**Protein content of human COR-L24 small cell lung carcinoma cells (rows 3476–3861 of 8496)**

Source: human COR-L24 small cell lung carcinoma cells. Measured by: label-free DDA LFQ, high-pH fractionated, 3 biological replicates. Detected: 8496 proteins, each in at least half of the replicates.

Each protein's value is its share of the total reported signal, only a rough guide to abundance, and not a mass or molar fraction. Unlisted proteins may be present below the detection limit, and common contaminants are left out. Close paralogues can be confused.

Rank	Gene name	Protein	Amount (ppm)	Detected in
3476	INTS10	Integrator complex subunit 10	33	3/3
3477	THUMPD1	THUMP domain-containing protein 1	33	3/3
3478	FSD1L	FSD1-like protein	33	3/3
3479	HTRA1	Serine protease HTRA1	33	3/3
3480	SEC23A	Protein transport protein Sec23A	32	3/3
3481	VPS36	Vacuolar protein-sorting-associated protein 36	32	3/3
3482	TNFAIP8	Tumor necrosis factor alpha-induced protein 8	32	3/3
3483	TAF5	Transcription initiation factor TFIID subunit 5	32	3/3
3484	PALS1	Protein PALS1	32	3/3
3485	TELO2	Telomere length regulation protein TEL2 homolog	32	3/3
3486	FAM98A	Protein FAM98A	32	3/3
3487	CWC27	Spliceosome-associated protein CWC27 homolog	32	3/3
3488	CMTR1	Cap-specific mRNA (nucleoside-2'-O-)-methyltransferase 1	32	3/3
3489	CYRIA	CYFIP-related Rac1 interactor A	32	3/3
3490	LRP1	Prolow-density lipoprotein receptor-related protein 1	32	3/3
3491	CIAO2B	Cytosolic iron-sulfur assembly component 2B	32	3/3
3492	CADPS2	Calcium-dependent secretion activator 2	32	3/3
3493	HMGCL	Hydroxymethylglutaryl-CoA lyase, mitochondrial	32	3/3
3494	PIGU	GPI-anchor transamidase component PIGU	32	3/3
3495	HECTD3	E3 ubiquitin-protein ligase HECTD3	32	3/3
3496	UBR1	E3 ubiquitin-protein ligase UBR1	32	3/3
3497	QRICH1	Transcriptional regulator QRICH1	32	3/3
3498	WBP2	WW domain-binding protein 2	32	3/3
3499	CHP1	Calcineurin B homologous protein 1	32	3/3
3500	RPP38	Ribonuclease P protein subunit p38	32	3/3
3501	GPX7	Glutathione peroxidase 7	32	3/3
3502	MRPL21	Large ribosomal subunit protein bL21m	32	3/3
3503	FAM120C	Constitutive coactivator of PPAR-gamma-like protein 2	32	3/3
3504	LYAR	Cell growth-regulating nucleolar protein	32	3/3
3505	MRPL1	Large ribosomal subunit protein uL1m	32	3/3
3506	RALGAPA2	Ral GTPase-activating protein subunit alpha-2	32	3/3
3507	RABL3	Rab-like protein 3	32	3/3
3508	UBE4B	Ubiquitin conjugation factor E4 B	32	3/3
3509	RAB6B	Ras-related protein Rab-6B	32	3/3
3510	CYP2S1	Cytochrome P450 2S1	32	3/3
3511	DRAP1	Dr1-associated corepressor	32	3/3
3512	WDR74	WD repeat-containing protein 74	32	3/3
3513	SURF4	Surfeit locus protein 4	32	3/3
3514	TRIM59	Tripartite motif-containing protein 59	32	3/3
3515	ABR	Active breakpoint cluster region-related protein	32	3/3
3516	BACE1	Beta-secretase 1	32	3/3
3517	ASAH1	Acid ceramidase	32	3/3
3518	RBM33	RNA-binding protein 33	32	3/3
3519	POLD3	DNA polymerase delta subunit 3	32	3/3
3520	SEC24B	Protein transport protein Sec24B	32	3/3
3521	CCDC186	Coiled-coil domain-containing protein 186	32	3/3
3522	TASOR	Protein TASOR	32	3/3
3523	PPP1R37	Protein phosphatase 1 regulatory subunit 37	32	3/3
3524	JAM3	Junctional adhesion molecule C	32	3/3
3525	EXOSC2	Exosome complex component RRP4	32	3/3
3526	USP13	Ubiquitin carboxyl-terminal hydrolase 13	32	3/3
3527	SLC17A6	Vesicular glutamate transporter 2	32	3/3
3528	AURKB	Aurora kinase B	31	3/3
3529	OSGEP	tRNA N6-adenosine threonylcarbamoyltransferase	31	3/3
3530	SBF1	Myotubularin-related protein 5	31	3/3
3531	MORC3	MORC family CW-type zinc finger protein 3	31	3/3
3532	MRPL49	Large ribosomal subunit protein mL49	31	3/3
3533	SLC29A1	Equilibrative nucleoside transporter 1	31	3/3
3534	PACSIN3	Protein kinase C and casein kinase substrate in neurons protein 3	31	3/3
3535	KAT6B	Histone acetyltransferase KAT6B	31	3/3
3536	STT3B	Dolichyl-diphosphooligosaccharide--protein glycosyltransferase subunit STT3B	31	3/3
3537	AASDHPPT	L-aminoadipate-semialdehyde dehydrogenase-phosphopantetheinyl transferase	31	3/3
3538	DSG2	Desmoglein-2	31	3/3
3539	COIL	Coilin	31	3/3
3540	WDR6	tRNA (34-2'-O)-methyltransferase regulator WDR6	31	3/3
3541	EXOSC5	Exosome complex component RRP46	31	3/3
3542	TRAPPC4	Trafficking protein particle complex subunit 4	31	3/3
3543	POLR1C	DNA-directed RNA polymerases I and III subunit RPAC1	31	3/3
3544	NPTX1	Neuronal pentraxin-1	31	3/3
3545	CCDC134	Coiled-coil domain-containing protein 134	31	3/3
3546	TP53I11	Tumor protein p53-inducible protein 11	31	3/3
3547	PRR36	Proline-rich protein 36	31	3/3
3548	ESF1	ESF1 homolog	31	3/3
3549	PARN	Poly(A)-specific ribonuclease PARN	31	3/3
3550	NEDD4	E3 ubiquitin-protein ligase NEDD4	31	3/3
3551	MB21D2	Nucleotidyltransferase MB21D2	31	3/3
3552	WFS1	Wolframin	31	3/3
3553	CSRP1	Cysteine and glycine-rich protein 1	31	3/3
3554	COCH	Cochlin	31	3/3
3555	TRIM62	E3 ubiquitin-protein ligase TRIM62	31	3/3
3556	NPTXR	Neuronal pentraxin receptor	31	3/3
3557	BOD1L1	Biorientation of chromosomes in cell division protein 1-like 1	31	3/3
3558	URB1	Nucleolar pre-ribosomal-associated protein 1	31	3/3
3559	TCF3	Transcription factor E2-alpha	31	3/3
3560	CHKA	Choline kinase alpha	31	3/3
3561	JPT2	Jupiter microtubule associated homolog 2	31	3/3
3562	LPCAT3	Lysophospholipid acyltransferase 5	31	3/3
3563	POLA2	DNA polymerase alpha subunit B	31	3/3
3564	NOP53	Ribosome biogenesis protein NOP53	31	3/3
3565	NDUFB4	NADH dehydrogenase [ubiquinone] 1 beta subcomplex subunit 4	31	3/3
3566	TMEM165	Putative divalent cation/proton antiporter TMEM165	31	3/3
3567	ADAM11	Disintegrin and metalloproteinase domain-containing protein 11	31	3/3
3568	CYP20A1	Cytochrome P450 20A1	31	3/3
3569	MNAT1	CDK-activating kinase assembly factor MAT1	31	3/3
3570	PANK2	Pantothenate kinase 2, mitochondrial	31	3/3
3571	ASF1B	Histone chaperone ASF1B	31	3/3
3572	TMTC3	Protein O-mannosyl-transferase TMTC3	31	3/3
3573	GK/GK3	Glycerol kinase	31	3/3
3574	THADA	tRNA (32-2'-O)-methyltransferase regulator THADA	31	3/3
3575	WDR70	WD repeat-containing protein 70	31	3/3
3576	SRPK2	SRSF protein kinase 2	31	3/3
3577	INTS13	Integrator complex subunit 13	31	3/3
3578	MGAT2	Alpha-1,6-mannosyl-glycoprotein 2-beta-N-acetylglucosaminyltransferase	31	3/3
3579	RSU1	Ras suppressor protein 1	31	3/3
3580	HOOK3	Protein Hook homolog 3	31	3/3
3581	ITFG2	KICSTOR complex protein ITFG2	31	3/3
3582	NDUFS4	NADH dehydrogenase [ubiquinone] iron-sulfur protein 4, mitochondrial	31	3/3
3583	UGT8	2-hydroxyacylsphingosine 1-beta-galactosyltransferase	31	3/3
3584	VPS26B	Vacuolar protein sorting-associated protein 26B	31	3/3
3585	ARMCX3	Armadillo repeat-containing X-linked protein 3	31	3/3
3586	PNPLA6	Patatin-like phospholipase domain-containing protein 6	31	3/3
3587	MED17	Mediator of RNA polymerase II transcription subunit 17	31	3/3
3588	SH3GL2	Endophilin-A1	31	3/3
3589	CFDP1	Craniofacial development protein 1	31	3/3
3590	UNG	Uracil-DNA glycosylase	31	3/3
3591	ECSIT	Evolutionarily conserved signaling intermediate in Toll pathway, mitochondrial	31	3/3
3592	PPOX	Protoporphyrinogen oxidase	31	3/3
3593	MRPS9	Small ribosomal subunit protein uS9m	31	3/3
3594	CWC15	Spliceosome-associated protein CWC15 homolog	31	3/3
3595	CLDN12	Claudin-12	31	3/3
3596	CMPK2	UMP-CMP kinase 2, mitochondrial	31	3/3
3597	YIPF3	Protein YIPF3	31	3/3
3598	SMAP	Small acidic protein	31	3/3
3599	INTS8	Integrator complex subunit 8	31	3/3
3600	FOXO6	Forkhead box protein O6	30	3/3
3601	MCCC2	Methylcrotonoyl-CoA carboxylase beta chain, mitochondrial	30	3/3
3602	TRIOBP	TRIO and F-actin-binding protein	30	3/3
3603	SRBD1	S1 RNA-binding domain-containing protein 1	30	3/3
3604	SLC4A7	Sodium bicarbonate cotransporter 3	30	3/3
3605	CORO2B	Coronin-2B	30	3/3
3606	GNPDA2	Glucosamine-6-phosphate deaminase 2	30	3/3
3607	SEC11C	Signal peptidase complex catalytic subunit SEC11C	30	3/3
3608	LCP1	Plastin-2	30	3/3
3609	STXBP3	Syntaxin-binding protein 3	30	3/3
3610	MAP2K6	Dual specificity mitogen-activated protein kinase kinase 6	30	3/3
3611	SNIP1	Smad nuclear-interacting protein 1	30	3/3
3612	CYBC1	Cytochrome b-245 chaperone 1	30	3/3
3613	SHROOM2	Protein Shroom2	30	3/3
3614	EP300	Histone acetyltransferase p300	30	3/3
3615	PAWR	PRKC apoptosis WT1 regulator protein	30	3/3
3616	GINM1	Glycoprotein integral membrane protein 1	30	3/3
3617	MRPS10	Small ribosomal subunit protein uS10m	30	3/3
3618	ZFPL1	Zinc finger protein-like 1	30	3/3
3619	MISP	Mitotic interactor and substrate of PLK1	30	3/3
3620	HTT	Huntingtin	30	3/3
3621	GET4	Golgi to ER traffic protein 4 homolog	30	3/3
3622	CHEK2	Serine/threonine-protein kinase Chk2	30	3/3
3623	DNAJC19	Mitochondrial import inner membrane translocase subunit TIM14	30	3/3
3624	SELENOI	Ethanolaminephosphotransferase 1	30	3/3
3625	ARHGEF10	Rho guanine nucleotide exchange factor 10	30	3/3
3626	TTC9C	Tetratricopeptide repeat protein 9C	30	3/3
3627	CHM	Rab proteins geranylgeranyltransferase component A 1	30	3/3
3628	STX18	Syntaxin-18	30	3/3
3629	SLC43A2	Large neutral amino acids transporter small subunit 4	30	3/3
3630	QSER1	Glutamine and serine-rich protein 1	30	3/3
3631	NSMCE4A	Non-structural maintenance of chromosomes element 4 homolog A	30	3/3
3632	UPF3B	Regulator of nonsense transcripts 3B	30	3/3
3633	DCK	Deoxycytidine kinase	30	3/3
3634	RBFOX2	RNA binding protein fox-1 homolog 2	30	3/3
3635	SUCO	SUN domain-containing ossification factor	30	3/3
3636	CNNM3	Metal transporter CNNM3	30	3/3
3637	PLXNA4	Plexin-A4	30	3/3
3638	GTF2H4	General transcription factor IIH subunit 4	30	3/3
3639	SNX8	Sorting nexin-8	30	3/3
3640	LLGL1	Lethal(2) giant larvae protein homolog 1	30	3/3
3641	FRAS1	Extracellular matrix organizing protein FRAS1	30	3/3
3642	INSM1	Insulinoma-associated protein 1	30	3/3
3643	TMED8	Protein TMED8	30	3/3
3644	ICAM1	Intercellular adhesion molecule 1	30	3/3
3645	EXOSC7	Exosome complex component RRP42	30	3/3
3646	PDZD8	PDZ domain-containing protein 8	30	3/3
3647	PTTG1IP	Pituitary tumor-transforming gene 1 protein-interacting protein	30	3/3
3648	GTF3C2	General transcription factor 3C polypeptide 2	30	3/3
3649	PUM1	Pumilio homolog 1	30	3/3
3650	EXOC6	Exocyst complex component 6	30	3/3
3651	HERC5	E3 ISG15--protein ligase HERC5	30	2/3
3652	NPM3	Nucleoplasmin-3	30	3/3
3653	GRPEL2	GrpE protein homolog 2, mitochondrial	30	3/3
3654	CDS2	Phosphatidate cytidylyltransferase 2	30	3/3
3655	VPS33A	Vacuolar protein sorting-associated protein 33A	30	3/3
3656	ZMYM3	Zinc finger MYM-type protein 3	29	3/3
3657	POU2F1	POU domain, class 2, transcription factor 1	29	3/3
3658	SLC27A4	Long-chain fatty acid transport protein 4	29	3/3
3659	SNX15	Sorting nexin-15	29	3/3
3660	GYS1	Glycogen [starch] synthase, muscle	29	3/3
3661	PIK3CA	Phosphatidylinositol 4,5-bisphosphate 3-kinase catalytic subunit alpha isoform	29	3/3
3662	RP2	Protein XRP2	29	3/3
3663	NIT1	Deaminated glutathione amidase	29	3/3
3664	ZNF830	Zinc finger protein 830	29	3/3
3665	RAB9A	Ras-related protein Rab-9A	29	3/3
3666	PAXIP1	PAX-interacting protein 1	29	3/3
3667	PPIL2	RING-type E3 ubiquitin-protein ligase PPIL2	29	3/3
3668	PSD3	PH and SEC7 domain-containing protein 3	29	3/3
3669	TRNT1	CCA tRNA nucleotidyltransferase 1, mitochondrial	29	3/3
3670	HAUS3	HAUS augmin-like complex subunit 3	29	3/3
3671	TYRO3	Tyrosine-protein kinase receptor TYRO3	29	3/3
3672	ARHGAP5	Rho GTPase-activating protein 5	29	3/3
3673	PPM1L	Protein phosphatase 1L	29	3/3
3674	RMC1	Regulator of MON1-CCZ1 complex	29	3/3
3675	TCEAL3	Transcription elongation factor A protein-like 3	29	3/3
3676	TMOD2	Tropomodulin-2	29	3/3
3677	MAT2B	Methionine adenosyltransferase 2 subunit beta	29	3/3
3678	TTC4	Tetratricopeptide repeat protein 4	29	3/3
3679	SIRT2	NAD-dependent protein deacetylase sirtuin-2	29	3/3
3680	NLE1	Notchless protein homolog 1	29	3/3
3681	GMPPA	Mannose-1-phosphate guanylyltransferase regulatory subunit alpha	29	3/3
3682	BPHL	Serine hydrolase BPHL	29	3/3
3683	VPS8	Vacuolar protein sorting-associated protein 8 homolog	29	3/3
3684	LIMCH1	LIM and calponin homology domains-containing protein 1	29	3/3
3685	ESS2	Splicing factor ESS-2 homolog	29	3/3
3686	CELF2	CUGBP Elav-like family member 2	29	3/3
3687	RUFY1	RUN and FYVE domain-containing protein 1	29	3/3
3688	MRPL45	Large ribosomal subunit protein mL45	29	3/3
3689	SPPL2B	Signal peptide peptidase-like 2B	29	3/3
3690	HMCES	Abasic site processing protein HMCES	29	3/3
3691	PLOD1	Procollagen-lysine,2-oxoglutarate 5-dioxygenase 1	29	3/3
3692	SMARCA2	SWI/SNF-related matrix-associated actin-dependent regulator of chromatin subfamily A member 2	29	3/3
3693	ZNF292	Zinc finger protein 292	29	3/3
3694	ZFYVE16	Zinc finger FYVE domain-containing protein 16	29	3/3
3695	MBLAC2	Acyl-coenzyme A thioesterase MBLAC2	29	3/3
3696	DCTN6	Dynactin subunit 6	29	3/3
3697	ANAPC1	Anaphase-promoting complex subunit 1	29	3/3
3698	VAV2	Guanine nucleotide exchange factor VAV2	29	3/3
3699	AK3	GTP:AMP phosphotransferase AK3, mitochondrial	29	3/3
3700	ATP11A	Phospholipid-transporting ATPase IH	29	3/3
3701	NUP37	Nucleoporin Nup37	29	3/3
3702	HMG20A	High mobility group protein 20A	29	3/3
3703	WRNIP1	ATPase WRNIP1	29	3/3
3704	PODXL2	Podocalyxin-like protein 2	29	3/3
3705	BNIP1	Vesicle transport protein SEC20	29	3/3
3706	NACC1	Nucleus accumbens-associated protein 1	29	3/3
3707	GNB4	Guanine nucleotide-binding protein subunit beta-4	29	3/3
3708	ATP5MG	ATP synthase F(0) complex subunit g, mitochondrial	29	3/3
3709	WDR7	WD repeat-containing protein 7	29	3/3
3710	DIMT1	Dimethyladenosine transferase	29	3/3
3711	TMSB15B/TMSB15A	Thymosin beta-15B	29	3/3
3712	SLFN11	Schlafen family member 11	29	3/3
3713	TMCC3	Transmembrane and coiled-coil domain protein 3	29	3/3
3714	EXOSC9	Exosome complex component RRP45	29	3/3
3715	SLC25A17	Peroxisomal membrane protein PMP34	29	3/3
3716	DGCR2	Integral membrane protein DGCR2/IDD	29	3/3
3717	PAPSS2	Bifunctional 3'-phosphoadenosine 5'-phosphosulfate synthase 2	29	3/3
3718	SMCR8	Guanine nucleotide exchange protein SMCR8	28	3/3
3719	SEMA5B	Semaphorin-5B	28	3/3
3720	DVL2	Segment polarity protein dishevelled homolog DVL-2	28	3/3
3721	MAOB	Amine oxidase [flavin-containing] B	28	3/3
3722	RWDD1	RWD domain-containing protein 1	28	3/3
3723	FHOD1	FH1/FH2 domain-containing protein 1	28	3/3
3724	POLR2D	DNA-directed RNA polymerase II subunit RPB4	28	3/3
3725	MRPL13	Large ribosomal subunit protein uL13m	28	3/3
3726	TMEM120B	Transmembrane protein 120B	28	3/3
3727	USP1	Ubiquitin carboxyl-terminal hydrolase 1	28	3/3
3728	MALT1	Mucosa-associated lymphoid tissue lymphoma translocation protein 1	28	3/3
3729	AKT2	RAC-beta serine/threonine-protein kinase	28	3/3
3730	CDK9	Cyclin-dependent kinase 9	28	3/3
3731	CAMK2G	Calcium/calmodulin-dependent protein kinase type II subunit gamma	28	3/3
3732	WIZ	Protein Wiz	28	3/3
3733	COX6C	Cytochrome c oxidase subunit 6C	28	3/3
3734	PXN	Paxillin	28	3/3
3735	SMG1	Serine/threonine-protein kinase SMG1	28	3/3
3736	UXS1	UDP-glucuronic acid decarboxylase 1	28	3/3
3737	TAOK1	Serine/threonine-protein kinase TAO1	28	3/3
3738	SLC12A6	Solute carrier family 12 member 6	28	3/3
3739	TBCC	Tubulin-specific chaperone C	28	3/3
3740	DAGLB	Diacylglycerol lipase-beta	28	3/3
3741	POMGNT1	Protein O-linked-mannose beta-1,2-N-acetylglucosaminyltransferase 1	28	3/3
3742	ATG16L1	Autophagy-related protein 16-1	28	3/3
3743	CMBL	Carboxymethylenebutenolidase homolog	28	3/3
3744	MMTAG2	Multiple myeloma tumor-associated protein 2	28	3/3
3745	ACSF2	Medium-chain acyl-CoA ligase ACSF2, mitochondrial	28	3/3
3746	CCDC22	Coiled-coil domain-containing protein 22	28	3/3
3747	TRIR	Telomerase RNA component interacting RNase	28	3/3
3748	LSM6	U6 snRNA-associated Sm-like protein LSm6	28	3/3
3749	NRM	Nurim	28	3/3
3750	VPS39	Vam6/Vps39-like protein	28	3/3
3751	NMD3	60S ribosomal export protein NMD3	28	3/3
3752	PNPO	Pyridoxine-5'-phosphate oxidase	28	3/3
3753	ATP6AP2	Renin receptor	28	3/3
3754	MTX2	Metaxin-2	28	3/3
3755	DAXX	Death domain-associated protein 6	28	3/3
3756	TIMM23/TIMM23B	Mitochondrial import inner membrane translocase subunit Tim23	28	3/3
3757	PHF10	PHD finger protein 10	28	3/3
3758	PNO1	RNA-binding protein PNO1	28	3/3
3759	TTC19	Tetratricopeptide repeat protein 19, mitochondrial	28	3/3
3760	FHL2	Four and a half LIM domains protein 2	28	3/3
3761	SCD5	Stearoyl-CoA desaturase 5	28	3/3
3762	PTP4A2	Protein tyrosine phosphatase type IVA 2	28	3/3
3763	GLIPR2	Golgi-associated plant pathogenesis-related protein 1	28	3/3
3764	EMC3	ER membrane protein complex subunit 3	28	3/3
3765	CERK	Ceramide kinase	28	3/3
3766	QTRT2	Queuine tRNA-ribosyltransferase accessory subunit 2	28	3/3
3767	MRPL28	Large ribosomal subunit protein bL28m	28	3/3
3768	PACC1	Proton-activated chloride channel	28	3/3
3769	GPATCH8	G patch domain-containing protein 8	28	3/3
3770	PYCR3	Pyrroline-5-carboxylate reductase 3	28	3/3
3771	USP34	Ubiquitin carboxyl-terminal hydrolase 34	28	3/3
3772	RMDN3	Regulator of microtubule dynamics protein 3	28	3/3
3773	CCDC90B	Coiled-coil domain-containing protein 90B, mitochondrial	28	3/3
3774	RARS2	Probable arginine--tRNA ligase, mitochondrial	28	3/3
3775	OSBPL2	Oxysterol-binding protein-related protein 2	28	3/3
3776	GTF2B	Transcription initiation factor IIB	28	3/3
3777	GSE1	Genetic suppressor element 1	28	3/3
3778	MYO19	Unconventional myosin-XIX	28	3/3
3779	KDM4B	Lysine-specific demethylase 4B	28	3/3
3780	FBXL18	F-box/LRR-repeat protein 18	28	3/3
3781	WARS2	Tryptophan--tRNA ligase, mitochondrial	28	3/3
3782	AKT3	RAC-gamma serine/threonine-protein kinase	28	3/3
3783	CACTIN	Splicing factor Cactin	28	3/3
3784	VMA22	Vacuolar ATPase assembly protein VMA22	28	3/3
3785	ITGB6	Integrin beta-6	27	3/3
3786	NSA2	Ribosome biogenesis protein NSA2 homolog	27	3/3
3787	DNMBP	Dynamin-binding protein	27	3/3
3788	MGRN1	E3 ubiquitin-protein ligase MGRN1	27	3/3
3789	ASPH	Aspartyl/asparaginyl beta-hydroxylase	27	3/3
3790	TMEM167A	Protein kish-A	27	3/3
3791	POP7	Ribonuclease P protein subunit p20	27	3/3
3792	NDE1	Nuclear distribution protein nudE homolog 1	27	3/3
3793	PCID2	PCI domain-containing protein 2	27	3/3
3794	LAS1L	Ribosomal biogenesis protein LAS1L	27	3/3
3795	MBD3	Methyl-CpG-binding domain protein 3	27	3/3
3796	PEX3	Peroxisomal biogenesis factor 3	27	3/3
3797	H6PD	GDH/6PGL endoplasmic bifunctional protein	27	3/3
3798	WASH3P/WASH2P	Putative WAS protein family homolog 3	27	3/3
3799	MORC2	ATPase MORC2	27	3/3
3800	HOOK2	Protein Hook homolog 2	27	3/3
3801	ERGIC3	Endoplasmic reticulum-Golgi intermediate compartment protein 3	27	3/3
3802	ALG5	Dolichyl-phosphate beta-glucosyltransferase	27	3/3
3803	SETDB1	Histone-lysine N-methyltransferase SETDB1	27	3/3
3804	NT5C3A	Cytosolic 5'-nucleotidase 3A	27	3/3
3805	YTHDF1	YTH domain-containing family protein 1	27	3/3
3806	FZD3	Frizzled-3	27	3/3
3807	MCU	Calcium uniporter protein, mitochondrial	27	3/3
3808	RNF182	E3 ubiquitin-protein ligase RNF182	27	3/3
3809	CNOT10	CCR4-NOT transcription complex subunit 10	27	3/3
3810	SV2A	Synaptic vesicle glycoprotein 2A	27	3/3
3811	BUD13	BUD13 homolog	27	3/3
3812	PRKCD	Protein kinase C delta type	27	3/3
3813	EIF1AD	Probable RNA-binding protein EIF1AD	27	3/3
3814	EPHB4	Ephrin type-B receptor 4	27	3/3
3815	SHPK	Sedoheptulokinase	27	3/3
3816	SUDS3	Sin3 histone deacetylase corepressor complex component SDS3	27	3/3
3817	EIF2D	Eukaryotic translation initiation factor 2D	27	3/3
3818	ERAP2	Endoplasmic reticulum aminopeptidase 2	27	3/3
3819	FASTKD5	FAST kinase domain-containing protein 5, mitochondrial	27	3/3
3820	SLC35F2	Solute carrier family 35 member F2	27	3/3
3821	HLA-A	HLA class I histocompatibility antigen, A alpha chain	27	3/3
3822	RTF2	Replication termination factor 2	27	3/3
3823	HEXB	Beta-hexosaminidase subunit beta	27	3/3
3824	ANO6	Anoctamin-6	27	3/3
3825	PHYHIPL	Phytanoyl-CoA hydroxylase-interacting protein-like	27	3/3
3826	UBE2G1	Ubiquitin-conjugating enzyme E2 G1	27	3/3
3827	RNF149	E3 ubiquitin-protein ligase RNF149	27	3/3
3828	MFAP1	Microfibrillar-associated protein 1	27	3/3
3829	EPB41L1	Band 4.1-like protein 1	27	3/3
3830	CERS2	Ceramide synthase 2	27	3/3
3831	ELMOD2	ELMO domain-containing protein 2	27	3/3
3832	GPATCH1	G patch domain-containing protein 1	27	3/3
3833	RRP9	U3 small nucleolar RNA-interacting protein 2	27	3/3
3834	CNTN3	Contactin-3	27	3/3
3835	TMEM94	Transmembrane protein 94	27	3/3
3836	RNASEH2B	Ribonuclease H2 subunit B	27	3/3
3837	ANAPC7	Anaphase-promoting complex subunit 7	27	3/3
3838	MRPS23	Small ribosomal subunit protein mS23	27	3/3
3839	TROAP	Tastin	27	3/3
3840	MTIF2	Translation initiation factor IF-2, mitochondrial	27	3/3
3841	MBD2	Methyl-CpG-binding domain protein 2	27	3/3
3842	UBE2S	Ubiquitin-conjugating enzyme E2 S	27	3/3
3843	UNC5A	Netrin receptor UNC5A	27	3/3
3844	MARK3	MAP/microtubule affinity-regulating kinase 3	27	3/3
3845	FRA10AC1	Protein FRA10AC1	27	3/3
3846	NGDN	Neuroguidin	27	3/3
3847	TRAPPC1	Trafficking protein particle complex subunit 1	27	3/3
3848	PPP2R5A	Serine/threonine-protein phosphatase 2A 56 kDa regulatory subunit alpha isoform	26	3/3
3849	DPP9	Dipeptidyl peptidase 9	26	3/3
3850	CACNB3	Voltage-dependent L-type calcium channel subunit beta-3	26	3/3
3851	TCEA3	Transcription elongation factor A protein 3	26	3/3
3852	NTRK3	NT-3 growth factor receptor	26	3/3
3853	IBA57	Iron-sulfur cluster assembly factor IBA57, mitochondrial	26	3/3
3854	MIER1	Mesoderm induction early response protein 1	26	3/3
3855	MRPS34	Small ribosomal subunit protein mS34	26	3/3
3856	SDF2	Stromal cell-derived factor 2	26	3/3
3857	TRAPPC13	Trafficking protein particle complex subunit 13	26	3/3
3858	VPS37B	Vacuolar protein sorting-associated protein 37B	26	3/3
3859	RHOBTB3	Rho-related BTB domain-containing protein 3	26	3/3
3860	POLRMT	DNA-directed RNA polymerase, mitochondrial	26	3/3
3861	SFXN1	Sideroflexin-1	26	3/3